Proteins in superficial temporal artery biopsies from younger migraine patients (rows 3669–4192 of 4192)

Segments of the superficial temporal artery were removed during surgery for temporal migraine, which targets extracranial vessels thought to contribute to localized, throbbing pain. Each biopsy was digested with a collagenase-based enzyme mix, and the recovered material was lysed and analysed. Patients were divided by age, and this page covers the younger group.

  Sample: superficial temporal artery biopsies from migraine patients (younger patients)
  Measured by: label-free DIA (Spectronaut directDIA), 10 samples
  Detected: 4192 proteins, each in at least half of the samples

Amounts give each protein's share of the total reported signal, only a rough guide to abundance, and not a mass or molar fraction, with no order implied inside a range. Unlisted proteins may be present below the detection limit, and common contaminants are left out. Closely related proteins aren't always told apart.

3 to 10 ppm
  A0A1W2PPB7, Kinase D-interacting substrate of 220 kDa
  ANKH, Mineralization regulator ANKH
  ARHGEF11, Rho guanine nucleotide exchange factor 11
  BAX, Apoptosis regulator BAX
  CLASP2, CLIP-associating protein 2
  COX15, Heme A synthase COX15
  CRABP1, Cellular retinoic acid-binding protein 1
  CRYZL1, Quinone oxidoreductase-like protein 1
  CTSS, Cathepsin S
  DKC1, H/ACA ribonucleoprotein complex subunit DKC1
  DRG1, Developmentally-regulated GTP-binding protein 1
  DUSP3, Dual specificity protein phosphatase 3
  EIF2AK2, Interferon-induced, double-stranded RNA-activated protein kinase
  EXOC3L4, Exocyst complex component 3-like protein 4
  EXTL3, Exostosin-like 3
  FAM240C, Protein FAM240C
  FBP2, Fructose-1,6-bisphosphatase isozyme 2
  HDAC6, Protein deacetylase HDAC6
  ICOSLG, ICOS ligand
  ITSN2, Intersectin-2
  KALRN, Kalirin
  KCTD21, BTB/POZ domain-containing protein KCTD21
  KPNA3, Importin subunit alpha-4
  MATR3, Matrin-3
  MMP19, Matrix metalloproteinase-19
  MMS19, MMS19 nucleotide excision repair protein homolog
  MRM3, rRNA methyltransferase 3, mitochondrial
  MYCT1, Myc target protein 1
  MYOZ1, Myozenin-1
  NCKIPSD, NCK-interacting protein with SH3 domain
  NSUN4, 5-cytosine rRNA methyltransferase NSUN4
  NT5C3A, Cytosolic 5'-nucleotidase 3A
  PCID2, PCI domain-containing protein 2
  PMM2, Phosphomannomutase 2
  PPCS, Phosphopantothenate--cysteine ligase
  PSTPIP2, Proline-serine-threonine phosphatase-interacting protein 2
  PTGES3, Prostaglandin E synthase 3
  PTPN6, Tyrosine-protein phosphatase non-receptor type 6
  RBCK1, RanBP-type and C3HC4-type zinc finger-containing protein 1
  RGS6, Regulator of G-protein signaling 6
  RILPL1, RILP-like protein 1
  RNF213, E3 ubiquitin-protein ligase RNF213
  SDHAF2, Succinate dehydrogenase assembly factor 2, mitochondrial
  SH3KBP1, SH3 domain-containing kinase-binding protein 1
  SLC43A2, Large neutral amino acids transporter small subunit 4
  SQSTM1, Sequestosome-1
  SRSF7, Serine/arginine-rich splicing factor 7
  STK11IP, Serine/threonine-protein kinase 11-interacting protein
  TESC, Calcineurin B homologous protein 3
  UGGT2, UDP-glucose:glycoprotein glucosyltransferase 2
  VPS33A, Vacuolar protein sorting-associated protein 33A
  VPS33B, Vacuolar protein sorting-associated protein 33B

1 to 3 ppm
  A0A1W2PNF0, UDP-N-acetylglucosamine transporter
  A0A494C045, Serine/threonine-protein kinase TBK1
  A0A8I5KPC0, Cold shock domain-containing protein E1
  AASDHPPT, L-aminoadipate-semialdehyde dehydrogenase-phosphopantetheinyl transferase
  ABCA1, Phospholipid-transporting ATPase ABCA1
  ABHD5, 1-acylglycerol-3-phosphate O-acyltransferase ABHD5
  ABR, Active breakpoint cluster region-related protein
  ACBD3, Golgi resident protein GCP60
  ACSM5, Acyl-coenzyme A synthetase ACSM5, mitochondrial
  ADAMTS16, A disintegrin and metalloproteinase with thrombospondin motifs 16
  ADAR, Double-stranded RNA-specific adenosine deaminase
  ADCK5, Uncharacterized aarF domain-containing protein kinase 5
  ADCY9, Adenylate cyclase type 9
  ADGRL4, Adhesion G protein-coupled receptor L4
  AFAP1L2, Actin filament-associated protein 1-like 2
  AFDN, Afadin
  AGTPBP1, Cytosolic carboxypeptidase 1
  AKT2, RAC-beta serine/threonine-protein kinase
  ALG3, Dol-P-Man:Man(5)GlcNAc(2)-PP-Dol alpha-1,3-mannosyltransferase
  AMPD1, AMP deaminase 1
  ANGPT1, Angiopoietin-1
  ANGPTL5, Angiopoietin-related protein 5
  ANK3, Ankyrin-3
  ANKRD2, Ankyrin repeat domain-containing protein 2
  ANKRD28, Serine/threonine-protein phosphatase 6 regulatory ankyrin repeat subunit A
  AP1S1, AP-1 complex subunit sigma-1A
  API5, Apoptosis inhibitor 5
  APOBEC2, C->U-editing enzyme APOBEC-2
  APOL3, Apolipoprotein L3
  ARFGEF1, Brefeldin A-inhibited guanine nucleotide-exchange protein 1
  ARG2, Arginase-2, mitochondrial
  ARHGAP45, Rho GTPase-activating protein 45
  ARIH1, E3 ubiquitin-protein ligase ARIH1
  ARIH2, E3 ubiquitin-protein ligase ARIH2
  ARRB1, Beta-arrestin-1
  ASAP2, Arf-GAP with SH3 domain, ANK repeat and PH domain-containing protein 2
  ATP1B4, Protein ATP1B4
  ATP2C1, Calcium-transporting ATPase type 2C member 1
  ATP6AP2, Renin receptor
  ATXN10, Ataxin-10
  BAG1, BAG family molecular chaperone regulator 1
  BCAS1, Breast carcinoma-amplified sequence 1
  BCO2, Carotenoid-cleaving dioxygenase, mitochondrial
  BDNF, Neurotrophic factor BDNF precursor form
  BUD31, Protein BUD31 homolog
  C4orf54, Uncharacterized protein C4orf54
  C6orf136, Uncharacterized protein C6orf136
  CA14, Carbonic anhydrase 14
  CABIN1, Calcineurin-binding protein cabin-1
  CACNA1S, Voltage-dependent L-type calcium channel subunit alpha-1S
  CACNB1, Voltage-dependent L-type calcium channel subunit beta-1
  CAMK1, Calcium/calmodulin-dependent protein kinase type 1
  CASP3, Caspase-3
  CASP6, Caspase-6
  CASQ1, Calsequestrin-1
  CASS4, Cas scaffolding protein family member 4
  CAVIN4, Caveolae-associated protein 4
  CBX3, Chromobox protein homolog 3
  CCDC8, Coiled-coil domain-containing protein 8
  CCN5, CCN family member 5
  CD84, SLAM family member 5
  CDK5RAP1, Mitochondrial tRNA methylthiotransferase CDK5RAP1
  CEBPZOS, Protein CEBPZOS
  CERT1, Ceramide transfer protein
  CHCHD7, Coiled-coil-helix-coiled-coil-helix domain-containing protein 7
  CHIT1, Chitotriosidase-1
  CHMP7, Charged multivesicular body protein 7
  CLIP2, CAP-Gly domain-containing linker protein 2
  CMIP, C-Maf-inducing protein
  CNNM2, Metal transporter CNNM2
  COA1, Cytochrome c oxidase assembly factor 1 homolog
  COA7, Cytochrome c oxidase assembly factor 7
  COL11A1, Collagen alpha-1(XI) chain
  COL11A2, Collagen alpha-2(XI) chain
  COMP, Cartilage oligomeric matrix protein
  COPS7B, COP9 signalosome complex subunit 7b
  COX6A2, Cytochrome c oxidase subunit 6A2, mitochondrial
  CPNE4, Copine-4
  CPT1B, Carnitine O-palmitoyltransferase 1, muscle isoform
  CR1, Complement receptor type 1
  CRADD, Death domain-containing protein CRADD
  CRP, C-reactive protein
  CSRP3, Cysteine and glycine-rich protein 3
  CST6, Cystatin-M
  CTDSPL, CTD small phosphatase-like protein
  CTNNA3, Catenin alpha-3
  CTPS1, CTP synthase 1
  CYP4F3, Cytochrome P450 4F3
  DAPP1, Dual adapter for phosphotyrosine and 3-phosphotyrosine and 3-phosphoinositide
  DCAF11, DDB1- and CUL4-associated factor 11
  DDO, D-aspartate oxidase
  DDX19A/DDX19B, ATP-dependent RNA helicase DDX19A
  DENND3, DENN domain-containing protein 3
  DHX36, ATP-dependent DNA/RNA helicase DHX36
  DMGDH, Dimethylglycine dehydrogenase, mitochondrial
  DNAH8, Dynein axonemal heavy chain 8
  DNAJA4, DnaJ homolog subfamily A member 4
  DNASE1L1, Deoxyribonuclease-1-like 1
  DOCK8, Dedicator of cytokinesis protein 8
  DOK2, Docking protein 2
  DOP1B, Protein DOP1B
  DRP2, Dystrophin-related protein 2
  DSP, Desmoplakin
  DYNLT3, Dynein light chain Tctex-type 3
  EBF4/EBF3/EBF1, Transcription factor COE4
  EDC4, Enhancer of mRNA-decapping protein 4
  EEF1A2, Elongation factor 1-alpha 2
  EFHD2, EF-hand domain-containing protein D2
  EIF2A, Eukaryotic translation initiation factor 2A
  EIF4G3, Eukaryotic translation initiation factor 4 gamma 3
  ENSA, Alpha-endosulfine
  EPHA3, Ephrin type-A receptor 3
  ERAL1, GTPase Era, mitochondrial
  EXOC3L2, Exocyst complex component 3-like protein 2
  F13B, Coagulation factor XIII B chain
  FAM114A2, Protein FAM114A2
  FARS2, Phenylalanine--tRNA ligase, mitochondrial
  FBXO30, F-box only protein 30
  FHIP2A, FHF complex subunit HOOK interacting protein 2A
  FHIT, Bis(5'-adenosyl)-triphosphatase
  FHL5, Four and a half LIM domains protein 5
  FIS1, Mitochondrial fission 1 protein
  FKBP15, FK506-binding protein 15
  FOLH1, Glutamate carboxypeptidase 2
  FRYL, Protein furry homolog-like
  G3BP2, Ras GTPase-activating protein-binding protein 2
  GALNT17, Polypeptide N-acetylgalactosaminyltransferase 17
  GALNT4, Polypeptide N-acetylgalactosaminyltransferase 4
  GAMT, Guanidinoacetate N-methyltransferase
  GAS7, Growth arrest-specific protein 7
  GBF1, Golgi-specific brefeldin A-resistance guanine nucleotide exchange factor 1
  GDF10, Growth/differentiation factor 10
  GEMIN5, Gem-associated protein 5
  GET4, Golgi to ER traffic protein 4 homolog
  GJA1, Gap junction alpha-1 protein
  GLDN, Gliomedin
  GLRX3, Glutaredoxin-3
  GLYAT, Glycine N-acyltransferase
  GMIP, GEM-interacting protein
  GOLM1, Golgi membrane protein 1
  GP6, Platelet glycoprotein VI
  GPHN, Gephyrin
  GPM6A, Neuronal membrane glycoprotein M6-a
  GPT, Alanine aminotransferase 1
  GRAP2, GRB2-related adapter protein 2
  GRK6, G protein-coupled receptor kinase 6
  GSTM4, Glutathione S-transferase Mu 4
  GTPBP1, GTP-binding protein 1
  GTPBP2, GTP-binding protein 2
  GTPBP8, GTP-binding protein 8
  HACD4, Very-long-chain (3R)-3-hydroxyacyl-CoA dehydratase 4
  HBZ, Hemoglobin subunit zeta
  HEATR5B, HEAT repeat-containing protein 5B
  HECTD4, Probable E3 ubiquitin-protein ligase HECTD4
  HHATL, Protein-cysteine N-palmitoyltransferase HHAT-like protein
  HK2, Hexokinase-2
  HMGCS2, Hydroxymethylglutaryl-CoA synthase, mitochondrial
  HNRNPA3, Heterogeneous nuclear ribonucleoprotein A3
  HSPB2, Heat shock protein beta-2
  IFIT5, Interferon-induced protein with tetratricopeptide repeats 5
  IGFN1, Immunoglobulin-like and fibronectin type III domain-containing protein 1
  IGHV3-72, Immunoglobulin heavy variable 3-72
  IGHV5-51/IGHV5-10-1, Immunoglobulin heavy variable 5-51
  IMPA2, Inositol monophosphatase 2
  INPP1, Inositol polyphosphate 1-phosphatase
  INPP4A, Inositol polyphosphate-4-phosphatase type I A
  INPP4B, Inositol polyphosphate 4-phosphatase type II
  INSR, Insulin receptor
  IPO11, Importin-11
  IPO4, Importin-4
  IPO8, Importin-8
  ITCH, E3 ubiquitin-protein ligase Itchy homolog
  ITGA10, Integrin alpha-10
  ITGAX, Integrin alpha-X
  JAK3, Tyrosine-protein kinase JAK3
  KCNAB2, Voltage-gated potassium channel subunit beta-2
  KCTD10, BTB/POZ domain-containing adapter for CUL3-mediated RhoA degradation protein 3
  KCTD4, BTB/POZ domain-containing protein KCTD4
  KIAA0513, Uncharacterized protein KIAA0513
  KIF21A, Kinesin-like protein KIF21A
  KLHL41, Kelch-like protein 41
  KPNA4, Importin subunit alpha-3
  KRT18, Keratin, type I cytoskeletal 18
  KRT7, Keratin, type II cytoskeletal 7
  LCP2, Lymphocyte cytosolic protein 2
  LGALS7, Galectin-7
  LGMN, Legumain
  LMOD2, Leiomodin-2
  LPA, Apolipoprotein(a)
  LPCAT1, Lysophosphatidylcholine acyltransferase 1
  LRCH3, DISP complex protein LRCH3
  LRRC40, Leucine-rich repeat-containing protein 40
  LRRC8D, Volume-regulated anion channel subunit LRRC8D
  LRRFIP2, Leucine-rich repeat flightless-interacting protein 2
  LSMEM2, Leucine-rich single-pass membrane protein 2
  LTN1, E3 ubiquitin-protein ligase listerin
  LY6G6F, Lymphocyte antigen 6 complex locus protein G6f
  LYPLA2, Acyl-protein thioesterase 2
  MAP2, Microtubule-associated protein 2
  MAPKAPK3, MAP kinase-activated protein kinase 3
  MAPT, Microtubule-associated protein
  MAVS, Mitochondrial antiviral-signaling protein
  MB, Myoglobin
  MCFD2, Multiple coagulation factor deficiency protein 2
  MELTF, Melanotransferrin
  METAP2, Methionine aminopeptidase 2
  METTL15, 12S rRNA N(4)-cytidine methyltransferase METTL15
  METTL17, Ribosome assembly protein METTL17, mitochondrial
  MMP12, Macrophage metalloelastase
  MMP3, Stromelysin-1
  MMP7, Matrilysin
  MOB3C, MOB kinase activator 3C
  MPP7, MAGUK p55 subfamily member 7
  MRI1, Methylthioribose-1-phosphate isomerase
  MROH1, Maestro heat-like repeat-containing protein family member 1
  MRPL51, Large ribosomal subunit protein mL51
  MRPS33, Small ribosomal subunit protein mS33
  MST1/MST1L, Hepatocyte growth factor-like protein
  MTERF3, Transcription termination factor 3, mitochondrial
  MTHFD2L, Bifunctional methylenetetrahydrofolate dehydrogenase/cyclohydrolase 2, mitochondrial
  MTHFS, 5-formyltetrahydrofolate cyclo-ligase
  MTMR12, Myotubularin-related protein 12
  MTPN, Myotrophin
  MYBPC1, Myosin-binding protein C, slow-type
  MYH2, Myosin-2
  MYH4, Myosin-4
  MYL1, Myosin light chain 1/3, skeletal muscle isoform
  MYL11, Myosin regulatory light chain 11
  MYL2, Myosin regulatory light chain 2, ventricular/cardiac muscle isoform
  MYL6B, Myosin light chain 6B
  MYO9A, Unconventional myosin-IXa
  MYOM1, Myomesin-1
  MYOM2, Myomesin-2
  MYORG, Myogenesis-regulating glycosidase
  MYOT, Myotilin
  NAA16, N-alpha-acetyltransferase 16, NatA auxiliary subunit
  NAA20, N-alpha-acetyltransferase 20
  NAA50, N-alpha-acetyltransferase 50
  NADSYN1, Glutamine-dependent NAD(+) synthetase
  NAPB, Beta-soluble NSF attachment protein
  NBAS, NBAS subunit of NRZ tethering complex
  NCDN, Neurochondrin
  NEB, Nebulin
  NELFB, Negative elongation factor B
  NMB, Neuromedin-B
  NOP58, Nucleolar protein 58
  NQO1, NAD(P)H dehydrogenase [quinone] 1
  NRDC, Nardilysin
  NUCKS1, Nuclear ubiquitous casein and cyclin-dependent kinase substrate 1
  NUDT8, Mitochondrial coenzyme A diphosphatase NUDT8
  NUP133, Nuclear pore complex protein Nup133
  NUP155, Nuclear pore complex protein Nup155
  NUP88, Nuclear pore complex protein Nup88
  NUP93, Nuclear pore complex protein Nup93
  OBSCN, Obscurin
  ODR4, Protein odr-4 homolog
  OGDHL, 2-oxoglutarate dehydrogenase-like, mitochondrial
  OMA1, Metalloendopeptidase OMA1, mitochondrial
  OPLAH, 5-oxoprolinase
  OSBPL1A, Oxysterol-binding protein-related protein 1
  P3H3, Prolyl 3-hydroxylase 3
  PACC1, Proton-activated chloride channel
  PADI2, Protein-arginine deiminase type-2
  PADI4, Protein-arginine deiminase type-4
  PALD1, Paladin
  PARP1, Poly [ADP-ribose] polymerase 1
  PCSK1, Neuroendocrine convertase 1
  PCSK5, Proprotein convertase subtilisin/kexin type 5
  PCYT2, Ethanolamine-phosphate cytidylyltransferase
  PDLIM2, PDZ and LIM domain protein 2
  PDLIM3, PDZ and LIM domain protein 3
  PDS5A, Sister chromatid cohesion protein PDS5 homolog A
  PDSS2, All trans-polyprenyl-diphosphate synthase PDSS2
  PELO, Protein pelota homolog
  PET117, Protein PET117 homolog, mitochondrial
  PGLYRP1, Peptidoglycan recognition protein 1
  PGM2L1, Glucose 1,6-bisphosphate synthase
  PHKA1, Phosphorylase b kinase regulatory subunit alpha, skeletal muscle isoform
  PHKG1, Phosphorylase b kinase gamma catalytic chain, skeletal muscle/heart isoform
  PHYH, Phytanoyl-CoA dioxygenase, peroxisomal
  PIK3CG, Phosphatidylinositol 4,5-bisphosphate 3-kinase catalytic subunit gamma isoform
  PIK3R1, Phosphatidylinositol 3-kinase regulatory subunit alpha
  PKP1, Plakophilin-1
  PLCB1, 1-phosphatidylinositol 4,5-bisphosphate phosphodiesterase beta-1
  PLCB2, 1-phosphatidylinositol 4,5-bisphosphate phosphodiesterase beta-2
  PLD1, Phospholipase D1
  PLEKHA5, Pleckstrin homology domain-containing family A member 5
  PLLP, Plasmolipin
  PLXNB3, Plexin-B3
  PNKD, Probable thioesterase PNKD
  POMGNT1, Protein O-linked-mannose beta-1,2-N-acetylglucosaminyltransferase 1
  PPIH, Peptidyl-prolyl cis-trans isomerase H
  PPM1F, Protein phosphatase 1F
  PPM1K, Protein phosphatase Mn(2+)-dependent 1K
  PPP1R3E, Protein phosphatase 1 regulatory subunit 3E
  PRKD2, Serine/threonine-protein kinase D2
  PRPSAP1, Phosphoribosyl pyrophosphate synthase-associated protein 1
  PRRC1, Protein PRRC1
  PRUNE1, Exopolyphosphatase PRUNE1
  PSMD9, 26S proteasome non-ATPase regulatory subunit 9
  PSME3, Proteasome activator complex subunit 3
  PTK2B, Protein-tyrosine kinase 2-beta
  PTPRE, Receptor-type tyrosine-protein phosphatase epsilon
  PTPRK, Receptor-type tyrosine-protein phosphatase kappa
  PYCR2, Pyrroline-5-carboxylate reductase 2
  PZP, Pregnancy zone protein
  RAB11FIP5, Rab11 family-interacting protein 5
  RAB33A, Ras-related protein Rab-33A
  RAB8A, Ras-related protein Rab-8A
  RABEP1, Rab GTPase-binding effector protein 1
  RANBP2, E3 SUMO-protein ligase RanBP2
  RASA1, Ras GTPase-activating protein 1
  RBBP9, Serine hydrolase RBBP9
  RENBP, N-acylglucosamine 2-epimerase
  RGS10, Regulator of G-protein signaling 10
  RHBDF1, Inactive rhomboid protein 1
  RIGI, Antiviral innate immune response receptor RIG-I
  RIPOR1, Rho family-interacting cell polarization regulator 1
  RIPOR3, RIPOR family member 3
  RNF146, E3 ubiquitin-protein ligase RNF146
  RPA1, Replication protein A 70 kDa DNA-binding subunit
  RPRD1B, Regulation of nuclear pre-mRNA domain-containing protein 1B
  RPUSD3, Mitochondrial mRNA pseudouridine synthase RPUSD3
  RPUSD4, Pseudouridylate synthase RPUSD4, mitochondrial
  RXRB, Retinoic acid receptor RXR-beta
  SAA1, Serum amyloid A-1 protein
  SAA2, Serum amyloid A-2 protein
  SCARA3, Scavenger receptor class A member 3
  SCN1B, Sodium channel regulatory subunit beta-1
  SCYL2, SCY1-like protein 2
  SDF4, 45 kDa calcium-binding protein
  SELENOF, Selenoprotein F
  SERPINA10, Protein Z-dependent protease inhibitor
  SERPINA7, Thyroxine-binding globulin
  SERPINE1, Plasminogen activator inhibitor 1
  SFPQ, Splicing factor, proline- and glutamine-rich
  SGCA, Alpha-sarcoglycan
  SGTB, Small glutamine-rich tetratricopeptide repeat-containing protein beta
  SHPK, Sedoheptulokinase
  SIN3A, Paired amphipathic helix protein Sin3a
  SKIC2, Superkiller complex protein 2
  SLC27A4, Long-chain fatty acid transport protein 4
  SLC35D3, Solute carrier family 35 member D3
  SLCO2A1, Solute carrier organic anion transporter family member 2A1
  SLFN14, Protein SLFN14
  SNAP25, Synaptosomal-associated protein 25
  SNX7, Sorting nexin-7
  SOST, Sclerostin
  SPHK1, Sphingosine kinase 1
  SPOCK2, Testican-2
  SPP2, Secreted phosphoprotein 24
  SPTBN2, Spectrin beta chain, non-erythrocytic 2
  SRPX2, Sushi repeat-containing protein SRPX2
  SRSF6, Serine/arginine-rich splicing factor 6
  SRXN1, Sulfiredoxin-1
  ST3GAL6, Type 2 lactosamine alpha-2,3-sialyltransferase
  ST6GAL2, Beta-galactoside alpha-2,6-sialyltransferase 2
  STK4, Serine/threonine-protein kinase 4
  STON2, Stonin-2
  STX1A, Syntaxin-1A
  SUGCT, Succinyl-CoA:glutarate CoA-transferase
  SUSD1, Sushi domain-containing protein 1
  SYK, Tyrosine-protein kinase SYK
  TAFAZZIN, Tafazzin
  TBC1D10B, TBC1 domain family member 10B
  TBC1D13, TBC1 domain family member 13
  TBC1D5, TBC1 domain family member 5
  TFB2M, Dimethyladenosine transferase 2, mitochondrial
  THOC2, THO complex subunit 2
  TMEM38A, Trimeric intracellular cation channel type A
  TNNC1, Troponin C, slow skeletal and cardiac muscles
  TNNC2, Troponin C, skeletal muscle
  TNNT1, Troponin T, slow skeletal muscle
  TNNT3, Troponin T, fast skeletal muscle
  TPP1, Tripeptidyl-peptidase 1
  TPST2, Protein-tyrosine sulfotransferase 2
  TRA2B, Transformer-2 protein homolog beta
  TRABD2B, Metalloprotease TIKI2
  TRAPPC11, Trafficking protein particle complex subunit 11
  TRDN, Triadin
  TRIM58, E3 ubiquitin-protein ligase TRIM58
  TRIM72, Tripartite motif-containing protein 72
  TRPC6, Short transient receptor potential channel 6
  TRPM4, Transient receptor potential cation channel subfamily M member 4
  TRUB1, Pseudouridylate synthase TRUB1
  TSPAN32, Tetraspanin-32
  TSPAN33, Tetraspanin-33
  TTC13, Tetratricopeptide repeat protein 13
  TTYH3, Protein tweety homolog 3
  TUBGCP3, Gamma-tubulin complex component 3
  TUBGCP4, Gamma-tubulin complex component 4
  TXLNA, Alpha-taxilin
  UAP1, UDP-N-acetylhexosamine pyrophosphorylase
  UBASH3B, Ubiquitin-associated and SH3 domain-containing protein B
  UBE2E1/UBE2E3/UBE2E2, Ubiquitin-conjugating enzyme E2 E1
  UBE2J1, Ubiquitin-conjugating enzyme E2 J1
  UBE2O, (E3-independent) E2 ubiquitin-conjugating enzyme
  UQCC4, Ubiquinol-cytochrome c reductase complex assembly factor 4
  USP11, Ubiquitin carboxyl-terminal hydrolase 11
  USP13, Ubiquitin carboxyl-terminal hydrolase 13
  VAV1, Proto-oncogene vav
  VAV2, Guanine nucleotide exchange factor VAV2
  VCPIP1, Deubiquitinating protein VCPIP1
  VPS37B, Vacuolar protein sorting-associated protein 37B
  VPS39, Vam6/Vps39-like protein
  VPS52, Vacuolar protein sorting-associated protein 52 homolog
  VSIR, V-type immunoglobulin domain-containing suppressor of T-cell activation
  WDR11, WD repeat-containing protein 11
  WDR82, WD repeat-containing protein 82
  WRNIP1, ATPase WRNIP1
  XPO4, Exportin-4
  YTHDF3/YTHDF1, YTH domain-containing family protein 3
  ZG16, Zymogen granule membrane protein 16
  ZSWIM8, Zinc finger SWIM domain-containing protein 8

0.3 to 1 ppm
  ADPRHL1, Inactive ADP-ribosyltransferase ARH2
  AGMAT, Guanidino acid hydrolase, mitochondrial
  ART3, Ecto-ADP-ribosyltransferase 3
  ATP2B2, Plasma membrane calcium-transporting ATPase 2
  CAPN3, Calpain-3
  CISD3, CDGSH iron-sulfur domain-containing protein 3, mitochondrial
  CMYA5, Cardiomyopathy-associated protein 5
  CPZ, Carboxypeptidase Z
  CYP2J2, Cytochrome P450 2J2
  DHRS7C, Dehydrogenase/reductase SDR family member 7C
  DOK3, Docking protein 3
  ELOVL7, Very long chain fatty acid elongase 7
  EPG5, Ectopic P granules protein 5 homolog
  EXT1, Exostosin-1
  F8, Coagulation factor VIII
  FAM210B, Protein FAM210B, mitochondrial
  FASTK, Fas-activated serine/threonine kinase
  FGF18, Fibroblast growth factor 18
  FITM1, Fat storage-inducing transmembrane protein 1
  FRMD4B, FERM domain-containing protein 4B
  FYB1, FYN-binding protein 1
  GOLGA2, Golgin subfamily A member 2
  HSD17B13, 17-beta-hydroxysteroid dehydrogenase 13
  IFIT3, Interferon-induced protein with tetratricopeptide repeats 3
  JSRP1, Junctional sarcoplasmic reticulum protein 1
  KLHL40, Kelch-like protein 40
  KLK14, Kallikrein-14
  LMOD3, Leiomodin-3
  MAPK12, Mitogen-activated protein kinase 12
  MTHFR, Methylenetetrahydrofolate reductase (NADPH)
  MTTP, Microsomal triglyceride transfer protein large subunit
  MYBPH, Myosin-binding protein H
  MYH3, Myosin-3
  MYLK2, Myosin light chain kinase 2, skeletal/cardiac muscle
  MYOZ2, Myozenin-2
  NRAP, Nebulin-related-anchoring protein
  NRGN, Neurogranin
  NT5C1A, Cytosolic 5'-nucleotidase 1A
  NTN1, Netrin-1
  PCSK6, Proprotein convertase subtilisin/kexin type 6
  PLCD4, 1-phosphatidylinositol 4,5-bisphosphate phosphodiesterase delta-4
  PTGR2, Prostaglandin reductase 2
  RHOF, Rho-related GTP-binding protein RhoF
  RIPK1, Receptor-interacting serine/threonine-protein kinase 1
  RYR3, Ryanodine receptor 3
  SIGLEC5, Sialic acid-binding Ig-like lectin 5
  SMYD1, Histone-lysine N-methyltransferase SMYD1
  SPEG, Striated muscle preferentially expressed protein kinase
  STAC3, SH3 and cysteine-rich domain-containing protein 3
  TCAIM, T-cell activation inhibitor, mitochondrial
  TLR2, Toll-like receptor 2
  TNNI2, Troponin I, fast skeletal muscle
  TNPO3, Transportin-3
  TREML1, Trem-like transcript 1 protein
  UCP3, Putative mitochondrial transporter UCP3
  UNC45B, Protein unc-45 homolog B
  WDR3, WD repeat-containing protein 3
  ZNFX1, NFX1-type zinc finger-containing protein 1